CTHT_0015330 (ADP/ATP translocase), Chaetomium thermophilum [G0S1Y8]

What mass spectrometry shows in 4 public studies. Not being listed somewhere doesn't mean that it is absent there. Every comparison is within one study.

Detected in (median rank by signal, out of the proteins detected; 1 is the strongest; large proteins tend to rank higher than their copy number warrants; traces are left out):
* cultured cells; rank 40 of 5000 (1 study)
* mycelium; rank 74 of 3700 (1 study)

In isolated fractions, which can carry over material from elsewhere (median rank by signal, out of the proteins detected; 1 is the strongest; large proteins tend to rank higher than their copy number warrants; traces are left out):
* cultured cells, high-molecular-weight SEC fractions; rank 700 of 3000 (1 study)

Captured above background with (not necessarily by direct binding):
* SND3-TwinStrep/CCDC47-FLAG pull-down vs wild-type control pull-down — anti-FLAG pull-downs from Chaetomium thermophilum membranes — 2.3x (n=4)